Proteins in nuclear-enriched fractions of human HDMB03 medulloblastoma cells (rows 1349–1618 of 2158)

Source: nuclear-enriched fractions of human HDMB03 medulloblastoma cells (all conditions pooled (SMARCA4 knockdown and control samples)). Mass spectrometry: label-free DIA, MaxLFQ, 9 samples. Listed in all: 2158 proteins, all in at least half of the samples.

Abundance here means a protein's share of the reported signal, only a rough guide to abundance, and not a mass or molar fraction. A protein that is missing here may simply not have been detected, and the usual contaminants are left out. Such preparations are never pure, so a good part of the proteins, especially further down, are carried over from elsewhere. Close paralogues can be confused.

* SERPINH1; 94 ppm, annotated in: endoplasmic reticulum
* ATXN2L; 94 ppm, annotated in: membrane and cytoplasm
* MYG1; 94 ppm, annotated in: nucleus and nucleoplasm
* NME7; 94 ppm, annotated in: cytoplasm and cytoskeleton
* TOP1; 94 ppm, annotated in: nucleus and nucleolus
* SS18; 94 ppm, annotated in: nucleus
* SMAP1; 93 ppm, annotated in: cell membrane
* KPNA4; 93 ppm, annotated in: cytoplasm and nucleus
* COMT; 93 ppm, annotated in: cytoplasm and cell membrane
* DDI2; 93 ppm, annotated in: cytoplasm and cytosol
* RBM26; 93 ppm
* OXSR1; 93 ppm, annotated in: cytoplasm
* TXNL1; 93 ppm, annotated in: cytoplasm and nucleus
* PTPA; 93 ppm, annotated in: cytoplasm and nucleus
* BTF3L4; 93 ppm
* MTPAP; 93 ppm, annotated in: cytoplasm and mitochondrion
* TFAM; 92 ppm, annotated in: mitochondrion
* INTS13; 92 ppm, annotated in: nucleus and cytoplasm
* AK6; 92 ppm, annotated in: cytoplasm and nucleus
* KMT2D; 92 ppm, annotated in: nucleus
* RAP1B; 92 ppm, annotated in: cell membrane and cytoplasm
* PPIH; 92 ppm, annotated in: nucleus and cytoplasm
* INTS14; 92 ppm, annotated in: nucleus
* CDC42EP4; 91 ppm, annotated in: endomembrane system and cytoplasm
* EXOSC2; 91 ppm, annotated in: cytoplasm and nucleus
* GLDC; 91 ppm, annotated in: mitochondrion
* BAIAP2; 91 ppm, annotated in: cytoplasm and membrane
* BSG; 91 ppm, annotated in: melanosome and cell membrane
* BRD8; 91 ppm, annotated in: nucleus
* AFG2A; 91 ppm, annotated in: cytoplasm and mitochondrion
* RNF20; 90 ppm, annotated in: nucleus
* ATXN10; 90 ppm, annotated in: cytoplasm and perinuclear region
* HELLS; 90 ppm, annotated in: nucleus
* DCTN2; 90 ppm, annotated in: cytoplasm and cytoskeleton
* HTATSF1; 90 ppm, annotated in: nucleus and chromosome
* CMTR1; 90 ppm, annotated in: nucleus
* HDGFL2; 90 ppm, annotated in: nucleus and cytoplasm
* MCM5; 90 ppm, annotated in: nucleus and chromosome
* ECPAS; 90 ppm, annotated in: endoplasmic reticulum and endosome
* NSF; 90 ppm, annotated in: cytoplasm
* HYOU1; 89 ppm, annotated in: endoplasmic reticulum
* CTTN; 89 ppm, annotated in: cytoplasm and cytoskeleton
* PSMB1; 89 ppm, annotated in: cytoplasm and nucleus
* ERO1A; 89 ppm, annotated in: endoplasmic reticulum and Golgi
* SMN1; 89 ppm, annotated in: nucleus and gem
* VAPA; 89 ppm, found in 8 of 9, annotated in: endoplasmic reticulum and cell membrane
* DNM1L; 89 ppm, annotated in: cytoplasm and cytosol
* ECHDC1; 89 ppm, annotated in: cytoplasm and cytosol
* WDR77; 89 ppm, annotated in: nucleus and cytoplasm
* GLOD4; 88 ppm, annotated in: mitochondrion
* HEATR1; 88 ppm, annotated in: nucleus and nucleolus
* SEMG2; 88 ppm, found in 7 of 9, annotated in: secreted
* ACYP1; 88 ppm
* TXNRD2; 88 ppm, annotated in: mitochondrion
* PFKL; 88 ppm, annotated in: cytoplasm
* ARPC1B; 87 ppm, annotated in: cytoplasm and cytoskeleton
* NUP155; 87 ppm, annotated in: nucleus and nuclear pore complex
* NDUFA8; 87 ppm, annotated in: mitochondrion
* LARP1; 87 ppm, annotated in: cytoplasm and cytoplasmic granule
* POLR2H; 87 ppm, annotated in: nucleus and nucleolus
* KIF2A; 87 ppm, annotated in: cytoplasm and cytoskeleton
* NDUFAF3; 87 ppm, annotated in: nucleus and mitochondrion
* IPO4; 87 ppm, annotated in: cytoplasm and nucleus
* SRP19; 87 ppm, annotated in: cytoplasm and nucleus
* MCRIP1; 87 ppm, annotated in: nucleus and cytoplasm
* TXLNA; 87 ppm, found in 8 of 9
* GATB; 86 ppm, annotated in: mitochondrion
* SRSF5; 86 ppm, annotated in: nucleus
* CYB5B; 86 ppm, found in 8 of 9, annotated in: mitochondrion
* NT5DC3; 86 ppm
* RAB2A; 86 ppm, annotated in: endoplasmic reticulum and melanosome
* SLX9; 86 ppm, found in 8 of 9, annotated in: nucleus and nucleolus
* RNF2; 86 ppm, found in 8 of 9, annotated in: nucleus and cytoplasm
* SACS; 85 ppm, found in 8 of 9, annotated in: cytoplasm
* ARCN1; 85 ppm, annotated in: cytoplasm and Golgi
* ISOC2; 85 ppm, annotated in: cytoplasm and nucleus
* MRPS5; 85 ppm, annotated in: mitochondrion
* PACSIN2; 85 ppm, annotated in: cytoplasm and cytoskeleton
* PSMD13; 85 ppm
* MRPS34; 85 ppm, annotated in: mitochondrion
* TDP1; 85 ppm, annotated in: nucleus and cytoplasm
* CHMP5; 85 ppm, annotated in: cytoplasm and cytosol
* NAA25; 85 ppm, annotated in: cytoplasm
* LYRM4; 84 ppm, annotated in: mitochondrion and nucleus
* YTHDF3; 84 ppm, annotated in: cytoplasm and cytosol
* SNX12; 84 ppm, annotated in: membrane
* AKAP12; 84 ppm, annotated in: cytoplasm and cell cortex
* ASH2L; 84 ppm, annotated in: nucleus
* SNX5; 84 ppm, annotated in: endosome and early endosome
* AARSD1; 84 ppm, annotated in: cytoplasm
* GPX1; 84 ppm, annotated in: cytoplasm and mitochondrion
* BUD31; 84 ppm, annotated in: nucleus
* UQCRFS1; 83 ppm, annotated in: mitochondrion
* MRPS10; 83 ppm, annotated in: mitochondrion
* ECHDC3; 83 ppm, annotated in: mitochondrion
* VPS4A; 83 ppm, annotated in: late endosome membrane and midbody
* ATF7IP; 83 ppm, annotated in: nucleus
* MESD; 83 ppm, annotated in: endoplasmic reticulum
* ACOT1; 83 ppm, annotated in: cytoplasm and cytosol
* TLK2; 83 ppm, annotated in: nucleus and nucleoplasm
* PLS3; 83 ppm, annotated in: cytoplasm
* MPRIP; 82 ppm, annotated in: cytoplasm and cytoskeleton
* ZNF638; 82 ppm, annotated in: nucleus
* SAE1; 82 ppm, annotated in: nucleus
* PSMD8; 82 ppm
* EIF3L; 82 ppm, annotated in: cytoplasm
* SEH1L; 82 ppm, annotated in: chromosome and centromere
* SAFB2; 82 ppm, found in 8 of 9, annotated in: cytoplasm and nucleus
* NFYC; 82 ppm, annotated in: nucleus
* PPP1R14A; 82 ppm, annotated in: cytoplasm
* SEPTIN8; 81 ppm, annotated in: cytoplasm and cytoskeleton
* MRPL42; 81 ppm, found in 8 of 9, annotated in: mitochondrion
* PPP1R14B; 81 ppm, annotated in: cytoplasm
* COPS6; 81 ppm, annotated in: nucleus and cytoplasm
* SYMPK; 81 ppm, annotated in: cytoplasm and cytoskeleton
* NELFB; 81 ppm, annotated in: nucleus
* PSMC1; 81 ppm, annotated in: cytoplasm and nucleus
* SMARCA4; 81 ppm, annotated in: nucleus
* RSRC1; 80 ppm, annotated in: nucleus and cytoplasm
* GPD2; 80 ppm, annotated in: mitochondrion
* ENDOG; 80 ppm, annotated in: mitochondrion
* GTF3C3; 80 ppm, annotated in: nucleus
* TPD52; 80 ppm
* ARL6IP4; 80 ppm, annotated in: nucleus and nucleolus
* RNF40; 80 ppm, annotated in: nucleus
* PSMB4; 80 ppm, annotated in: cytoplasm and nucleus
* CFL2; 80 ppm, annotated in: nucleus and cytoplasm
* MSI2; 80 ppm, annotated in: cytoplasm
* RB1; 80 ppm, annotated in: nucleus and cytoplasm
* RPIA; 79 ppm
* EMG1; 79 ppm, annotated in: nucleus and nucleolus
* ORC3; 79 ppm, annotated in: nucleus and chromosome
* CKAP4; 79 ppm, annotated in: endoplasmic reticulum and cell membrane
* RBX1; 79 ppm, annotated in: cytoplasm and nucleus
* NARS2; 79 ppm, annotated in: mitochondrion
* FASTKD2; 79 ppm, annotated in: mitochondrion
* PACSIN1; 79 ppm, annotated in: cytoplasm and cell projection
* LEO1; 79 ppm, annotated in: nucleus
* ZNF24; 79 ppm, annotated in: nucleus
* PCCB; 79 ppm, annotated in: mitochondrion
* DPYSL3; 79 ppm, annotated in: cytoplasm and cell projection
* SFXN1; 79 ppm, annotated in: mitochondrion
* COPB2; 79 ppm, annotated in: cytoplasm and cytosol
* HTRA2; 79 ppm, annotated in: mitochondrion and endoplasmic reticulum
* PITPNB; 78 ppm, annotated in: Golgi and endoplasmic reticulum
* AP2B1; 78 ppm, annotated in: cell membrane and membrane
* DNAJC2; 78 ppm, annotated in: nucleus and cytoplasm
* UCHL5; 78 ppm, annotated in: cytoplasm and nucleus
* ACSL1; 78 ppm, annotated in: mitochondrion and peroxisome
* SARS2; 78 ppm, annotated in: mitochondrion
* RPA1; 78 ppm, annotated in: nucleus and pml body
* RSL1D1; 78 ppm, annotated in: nucleus and nucleolus
* POLR2E; 77 ppm, annotated in: nucleus and nucleolus
* DIS3; 77 ppm, annotated in: cytoplasm and nucleus
* THNSL1; 77 ppm
* BAG2; 77 ppm
* PCID2; 77 ppm, annotated in: cytoplasm and nucleus
* SMARCAD1; 77 ppm, annotated in: nucleus and chromosome
* GABPB1; 77 ppm, annotated in: nucleus
* PSMD12; 76 ppm
* CDK2; 76 ppm, found in 8 of 9, annotated in: cytoplasm and cytoskeleton
* EXOSC10; 76 ppm, annotated in: cytoplasm and nucleus
* PSMD2; 76 ppm
* MRPS33; 76 ppm, annotated in: mitochondrion
* WDR33; 76 ppm, annotated in: nucleus
* IGF2R; 76 ppm, annotated in: Golgi and endosome membrane
* ZC3H18; 76 ppm, annotated in: nucleus
* SMAD5; 75 ppm, annotated in: cytoplasm and nucleus
* KIFC1; 75 ppm, annotated in: nucleus and cytoplasm
* SUPT16H; 75 ppm, annotated in: nucleus and chromosome
* OGFOD1; 75 ppm, annotated in: cytoplasm and nucleus
* PPIL1; 75 ppm, annotated in: nucleus
* SKP2; 75 ppm, annotated in: cytoplasm and nucleus
* RNF114; 75 ppm, annotated in: cytoplasm and nucleus
* HSPBP1; 75 ppm
* SNX2; 74 ppm, annotated in: early endosome membrane and cell projection
* XAB2; 74 ppm, annotated in: nucleus
* MRPL57; 74 ppm, annotated in: mitochondrion
* TOX4; 74 ppm, annotated in: nucleus and chromosome
* MCCC1; 74 ppm, annotated in: mitochondrion
* NEUROD1; 74 ppm, annotated in: cytoplasm and nucleus
* MGME1; 73 ppm, annotated in: mitochondrion
* RANBP2; 73 ppm, annotated in: nucleus and nuclear pore complex
* FANCI; 73 ppm, found in 7 of 9, annotated in: nucleus and cytoplasm
* GTF3C5; 73 ppm, annotated in: nucleus
* PSMC2; 73 ppm, annotated in: cytoplasm
* POLR1E; 73 ppm, annotated in: nucleus and nucleolus
* PDLIM3; 73 ppm, annotated in: cytoplasm and myofibril
* MORF4L1; 73 ppm, annotated in: nucleus
* POLR1A; 73 ppm, annotated in: nucleus and nucleolus
* THOC7; 73 ppm, found in 8 of 9, annotated in: cytoplasm and nucleus
* DTD1; 73 ppm, annotated in: nucleus and cytoplasm
* SRP54; 72 ppm, annotated in: nucleus and cytoplasm
* STAM; 72 ppm, annotated in: cytoplasm and early endosome membrane
* TFRC; 72 ppm, annotated in: cell membrane and melanosome
* ORC5; 72 ppm, annotated in: nucleus and chromosome
* COPE; 72 ppm, annotated in: cytoplasm and Golgi
* ACSF3; 72 ppm, annotated in: mitochondrion
* NDUFAF4; 72 ppm, annotated in: mitochondrion and membrane
* CAMK2D; 72 ppm, annotated in: cell membrane and sarcolemma
* NCAPG; 72 ppm, annotated in: nucleus and cytoplasm
* G3BP2; 72 ppm, annotated in: cytoplasm and stress granule
* CWC27; 72 ppm, annotated in: nucleus
* CASK; 72 ppm, annotated in: nucleus and cytoplasm
* PPOX; 72 ppm, annotated in: mitochondrion
* MRPS26; 72 ppm, annotated in: mitochondrion
* PRPF31; 71 ppm, annotated in: nucleus and cajal body
* TSNAX; 71 ppm, found in 8 of 9, annotated in: cytoplasm and perinuclear region
* KLC1; 71 ppm, annotated in: cell projection and growth cone
* PSME1; 71 ppm
* VPS13A; 71 ppm, found in 5 of 9, annotated in: mitochondrion and endoplasmic reticulum
* DUS2; 71 ppm, annotated in: cytoplasm and endoplasmic reticulum
* PAXIP1; 70 ppm, annotated in: nucleus and chromosome
* RNASEH2B; 70 ppm, annotated in: nucleus
* IRF2BP1; 70 ppm, annotated in: nucleus
* VPS28; 70 ppm, annotated in: cell membrane and late endosome membrane
* COPS3; 70 ppm, annotated in: cytoplasm and nucleus
* CYB5R3; 70 ppm, annotated in: endoplasmic reticulum and mitochondrion
* REXO2; 70 ppm, found in 8 of 9, annotated in: mitochondrion and cytoplasm
* DDX6; 70 ppm, annotated in: cytoplasm and p-body
* EIF4EBP2; 70 ppm, annotated in: cytoplasm and nucleus
* CPOX; 69 ppm, annotated in: mitochondrion
* UGGT1; 69 ppm, annotated in: endoplasmic reticulum
* LBR; 69 ppm, annotated in: nucleus and endoplasmic reticulum
* YY1; 69 ppm, annotated in: nucleus
* GORASP2; 69 ppm, annotated in: Golgi and endoplasmic reticulum
* PHF6; 69 ppm, annotated in: nucleus and nucleolus
* XPO7; 69 ppm, annotated in: cytoplasm and nucleus
* UQCRH; 68 ppm, annotated in: mitochondrion
* RFC5; 68 ppm, annotated in: nucleus
* PALMD; 68 ppm, annotated in: cytoplasm and cell projection
* NLE1; 68 ppm, annotated in: nucleus and nucleolus
* EXOSC8; 68 ppm, annotated in: cytoplasm and nucleus
* ACTR1B; 68 ppm, found in 8 of 9, annotated in: cytoplasm and cytoskeleton
* MRPS16; 68 ppm, annotated in: mitochondrion
* WARS1; 68 ppm, annotated in: cytoplasm
* EIF2A; 68 ppm
* SNF8; 68 ppm, annotated in: cytoplasm and endosome membrane
* NCOR2; 68 ppm, annotated in: nucleus
* MFAP1; 68 ppm, annotated in: nucleus
* CTNNBL1; 68 ppm, annotated in: nucleus and cytoplasm
* GGH; 68 ppm, annotated in: secreted and extracellular space
* TXLNG; 68 ppm, annotated in: nucleus and cytoplasm
* UBXN1; 68 ppm, annotated in: cytoplasm
* TRIAP1; 67 ppm, annotated in: mitochondrion
* PAF1; 67 ppm, annotated in: nucleus
* PWP1; 67 ppm, found in 8 of 9, annotated in: nucleus and nucleolus
* RPN2; 67 ppm, annotated in: endoplasmic reticulum
* RPL26; 67 ppm, annotated in: cytoplasm
* ERI3; 67 ppm
* GET3; 67 ppm, annotated in: cytoplasm and endoplasmic reticulum
* AQR; 67 ppm, annotated in: nucleus and nucleoplasm
* POLRMT; 67 ppm, annotated in: mitochondrion
* RYBP; 66 ppm, annotated in: nucleus and cytoplasm
* PLCB3; 66 ppm, annotated in: cytoplasm and membrane
* TOMM34; 66 ppm, annotated in: cytoplasm and mitochondrion
* HSPA14; 66 ppm, annotated in: cytoplasm and cytosol
* CDK12; 66 ppm, annotated in: nucleus
* DHFR; 66 ppm, annotated in: mitochondrion and cytoplasm
* QTRT2; 66 ppm, annotated in: cytoplasm and mitochondrion
* CHD1L; 66 ppm, annotated in: nucleus and chromosome
* ERI1; 66 ppm, annotated in: cytoplasm and nucleus
* PIAS1; 66 ppm, annotated in: nucleus and pml body
* SNRNP27; 65 ppm, annotated in: nucleus
* CRNKL1; 65 ppm, found in 8 of 9, annotated in: nucleus
* CDC16; 65 ppm, annotated in: cytoplasm and cytoskeleton
* PSMC4; 65 ppm, annotated in: cytoplasm and nucleus
* RXRB; 65 ppm, annotated in: nucleus and cytoplasm
* SETD1A; 65 ppm, annotated in: nucleus and chromosome
* ENY2; 65 ppm, found in 7 of 9, annotated in: nucleus and nucleoplasm